# PLDGAMMA1 – Phospholipase D gamma 1 in Arabidopsis thaliana [Q9T053]

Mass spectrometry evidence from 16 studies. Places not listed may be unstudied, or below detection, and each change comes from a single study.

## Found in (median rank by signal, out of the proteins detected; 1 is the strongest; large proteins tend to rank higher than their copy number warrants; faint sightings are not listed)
root	rank 1900 of 5700 (6 studies, 820 to 2600)
whole plant	rank 2400 of 4500 (4 studies, 2200 to 4000)
leaf	rank 2800 of 4300 (1 study)
seedling	rank 3700 of 6100 (2 studies, 2900 to 4400)
seed	rank 5300 of 7800 (1 study)

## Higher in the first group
leaves of 28-day-old Arabidopsis thaliana plants; pNHP1 line vs wild type: 2.8x (n=3)
leaves of 28-day-old Arabidopsis thaliana plants; pNHP2 line vs wild type: 2.4x (n=3)
whole Arabidopsis thaliana plants; var1-1 mutant vs wild type, under cold stress at 12 °C: 5x (n=3)
Arabidopsis thaliana Col-0 plants; carbon starvation vs control with carbon: 3.2x (n=4)
Arabidopsis thaliana Col-0 plants; nitrogen starvation vs control with nitrogen: 3x (n=4)
Arabidopsis thaliana plants; carbon starvation vs control with carbon, in atg5 knockout: 1.6x (n=4)
Arabidopsis thaliana plants; nitrogen starvation vs control with nitrogen, in atg5 knockout: 2.9x (n=4); this study has 2 more such comparisons

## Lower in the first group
Arabidopsis thaliana plants; carbon starvation vs control with carbon, in atg8 nine-gene mutant: 2.5x (n=4)